pre-rRNA processing protein FTSJ3 (ftsj3) in Danio rerio

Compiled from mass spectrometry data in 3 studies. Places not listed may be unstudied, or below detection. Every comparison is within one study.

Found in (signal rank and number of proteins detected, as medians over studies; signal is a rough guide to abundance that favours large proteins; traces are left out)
- larval trunk [rank 1300 of 5700 (1 study)]
- PAC2 cells [rank 2000 of 6400 (1 study)]
- liver [rank 1900 of 5200 (1 study)]

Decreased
- day 28 (late stationary phase) vs day 4 (early exponential phase) [zebrafish PAC2 embryonic cell line cultured cells]: 1.8-fold (n=3)
- day 18 (early stationary phase) vs day 7 (mid-exponential phase) [zebrafish PAC2 embryonic cell line cultured cells]: 1.6-fold (n=3)